Sptz (Zinc finger FYVE domain-containing protein 26 homolog) in Drosophila melanogaster [Q9VGP1]

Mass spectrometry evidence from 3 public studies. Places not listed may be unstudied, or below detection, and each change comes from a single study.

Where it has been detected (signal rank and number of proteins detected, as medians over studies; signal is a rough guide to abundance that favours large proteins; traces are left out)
S2R+ cells [no. 2900 of 4300 (1 study)]

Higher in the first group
heterozygous atg2 mutation vs mtDNA mutator alone, in whole third instar Drosophila melanogaster larvae: 2.3× (n=4)

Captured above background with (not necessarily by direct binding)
MIM-Emerald pull-down vs yw control pull-down, in anti-GFP pull-downs from salivary glands of third instar Drosophila melanogaster larvae: 5.4× (n=4)